Leishmania donovani LDBPK_291030, FGE-sulfatase domain-containing protein

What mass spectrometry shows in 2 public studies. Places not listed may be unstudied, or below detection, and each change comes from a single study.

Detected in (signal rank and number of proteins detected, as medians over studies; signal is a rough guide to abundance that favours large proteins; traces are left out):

• cultured cells [#370 of 5800 (2 studies, 310 to 420)]
• axenic amastigotes [#1000 of 2500 (1 study)]

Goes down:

• Leishmania donovani ornithine decarboxylase deletion (del-odc) promastigotes; 48 h putrescine starvation vs putrescine-supplemented 0 h: 1.6-fold (n=3)